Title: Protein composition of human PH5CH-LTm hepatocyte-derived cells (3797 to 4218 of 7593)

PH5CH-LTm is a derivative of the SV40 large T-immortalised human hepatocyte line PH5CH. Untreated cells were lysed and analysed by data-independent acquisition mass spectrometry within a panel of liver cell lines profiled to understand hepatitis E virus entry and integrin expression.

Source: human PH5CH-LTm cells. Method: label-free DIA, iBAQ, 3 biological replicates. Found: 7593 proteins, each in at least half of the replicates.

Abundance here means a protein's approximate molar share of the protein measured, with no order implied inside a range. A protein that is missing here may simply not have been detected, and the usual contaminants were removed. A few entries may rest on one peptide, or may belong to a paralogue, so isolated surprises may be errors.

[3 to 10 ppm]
- ABCB10
- ABCB7
- ABHD11
- ACOX1
- ACP2
- ACSF2
- ACSS2
- ACTMAP
- ACY1
- AFF4
- AGO2
- AGPAT1
- AHCYL1
- AJUBA
- AKAP1
- ALG2
- ALKBH4
- ANKRD46
- AP1G2
- APPL1
- ARAF
- ARHGAP35
- ARHGEF7
- ARL2BP
- ARMC10
- ARPIN
- ASAH1
- ASCC2
- ASMTL
- ATAD3B
- ATAT1
- ATG101
- ATL1
- ATP13A1
- ATP2B4
- ATP5MJ
- ATP6V0C
- AURKAIP1
- B4GAT1
- BAD
- BCL2L12
- BCL7C
- BET1L
- BGN
- BLOC1S5
- BORCS5
- BORCS6
- BPGM
- BRAP
- BRD2
- C2CD5
- C4A
- CA13
- CAMK2G
- CCDC51
- CCNT1
- CDC16
- CDKN1A
- CDS2
- CENPH
- CENPU
- CEP43
- CETN3
- CHAF1A
- CHD1L
- CHID1
- CHM
- CHMP4C
- CHURC1
- CIZ1
- CKS1B
- CLIC6
- CMBL
- COG1
- COIL
- COL4A2
- CREG2
- CRLF3
- CRTC1
- CSPG4
- CTDP1
- CTSC
- CTU2
- CUEDC2
- CUTC
- CWC22
- CYP2S1
- CYSTM1
- DAPK3
- DAXX
- DBR1
- DCBLD2
- DDA1
- DDB2
- DDX49
- DESI1
- DHX57
- DNAAF10
- DNAJC21
- DNAJC6
- DNMBP
- DPCD
- DPY30
- DSCC1
- DTNBP1
- DTX3L
- EFL1
- EHHADH
- ELAVL2
- ELL
- ELMO2
- EMC10
- ENOSF1
- ERBB2
- ERCC6
- ERGIC2
- ERI3
- ESF1
- ESS2
- ETS1
- EXOC5
- EXOC8
- F8A1
- FAM162A
- FAM83D
- FAM91A1
- FBXW11
- FCF1
- FCHO2
- FDX2
- FILIP1L
- FKBP1B
- FMN2
- FNTB
- FOXK2
- FOXRED1
- GALNT7
- GATAD1
- GATB
- GCHFR
- GCLC
- GGA3
- GHDC
- GLB1
- GLRX
- GMEB2
- GNA12
- GOLGA3
- GOLGA5
- GOLGB1
- GOLM2
- GON7
- GPAA1
- GPATCH4
- GPD1L
- GPN3
- GTF2E2
- GTF2H3
- GTF3C1
- GTPBP10
- GTPBP3
- GTSE1
- HABP2
- HEATR3
- HMG20A
- HMGCL
- HMGN2
- HPS6
- HSBP1
- HTATSF1
- ICMT
- IFIT3
- INO80C
- INPPL1
- ISCA1
- JAGN1
- KCMF1
- KCT2
- KCTD5
- KIAA2013
- KIF1C
- KIF20A
- KIF3B
- KIFC3
- KIRREL1
- KXD1
- L2HGDH
- LGMN
- LIMD2
- LLGL1
- LPCAT1
- LRBA
- LRRC8E
- LRWD1
- LYN
- MAK16
- MAN2C1
- MAP2K4
- MAPK1IP1L
- MCRIP1
- MDP1
- MED1
- MED10
- MED16
- MED18
- MED24
- MED25
- MED31
- MET
- METTL3
- MFF
- Mgu
- MICALL1
- MICALL2
- MKRN2
- MON2
- MORC2
- MRPL10
- MSRA
- MTG1
- MTR
- MYADM
- MYO1A
- MYO6
- NAA35
- NAT14
- NAXD
- NCKAP1
- NCOR2
- NDUFAF1
- NDUFB7
- NFIA
- NFKB1
- NIPA1
- NKAP
- NKTR
- NOM1
- NR2F1
- NSMCE3
- NT5DC1
- NT5DC2
- NUP188
- OCC1
- OCLN
- OCRL
- ORC4
- PAAF1
- PALS1
- PANK4
- PARD3
- PCM1
- PDF
- PET100
- PFN3
- PGK2
- PHF14
- PHLDB1
- PIGK
- PIK3C3
- PIK3R4
- PIMREG
- PIP4K2A
- PKN1
- PLAAT3
- PLEKHA2
- PLEKHO2
- PMF1
- PNPLA6
- POGLUT3
- POGZ
- POLR1F
- POLR3G
- POTEJ
- POU6F1
- PPFIA1
- PPFIBP1
- PPIC
- PPIP5K2
- PPP2CA
- PRC1
- PRCC
- PRORP
- PRP4K
- PRR11
- PRSS23
- PRUNE1
- PSMD10
- PTDSS1
- PTDSS2
- PTGIS
- PTGR2
- PTPN23
- PXDN
- QPCTL
- QTRT2
- RAB29
- RABEPK
- RAD1
- RAPH1
- RASSF7
- RBBP6
- RBIS
- RBM6
- RBMX2
- RCOR1
- REEP4
- RELCH
- RFLNB
- RGS19
- RING1
- RIOK1
- RIOK2
- RIOX2
- RPL22L1
- RRAGC
- SAP130
- SCAF11
- SCAF4
- SCD
- SCLY
- SCPEP1
- SDCBP2
- SELENOS
- SERPINB9
- SH3PXD2B
- SIL1
- SIPA1
- SIRT5
- SKIC2
- SLC25A20
- SLC43A3
- SLC44A2
- SLC67A1
- SLU7
- SMAD4
- SMARCA2
- SMARCD1
- SMPD4
- SNUPN
- SNX4
- SNX9
- SOX13
- SP1
- SPAG1
- SPRYD4
- SPTLC2
- SQLE
- SRGAP2
- SS18
- STAMBP
- STEAP3
- STK25
- STRIP1
- STRN4
- STX16
- STXBP4
- SUMO3
- SUZ12
- SVIP
- TADA2B
- TAOK1
- TAP1
- TAP2
- TARBP2
- TBC1D10B
- TBC1D17
- TBPL1
- TCEAL3
- TCF25
- TFIP11
- TGFB1I1
- THOC5
- TIMMDC1
- TIMP3
- TKFC
- TMEM177
- TMEM201
- TMF1
- TNFRSF12A
- TNS1
- TOR1A
- TOR4A
- TPCN1
- TRAF2
- TRMT11
- TRMT1L
- TSC22D2
- TSC22D4
- TSR2
- TSR3
- UACA
- UBE2D3
- UBR5
- UPP1
- URGCP
- UTP6
- VAC14
- VHL
- VPS11
- VPS26B
- VPS51
- WAPL
- WASHC5
- WDFY1
- WDR13
- WDR26
- WDR3
- WDR6
- WRAP53
- XIAP
- YIF1A
- YIPF6
- YTHDC2
- ZC3H7B
- ZFP91
- ZGPAT
- ZNF148
- ZNF281
- ZNF346
- ZNF512
- ZNF579
- ZNF830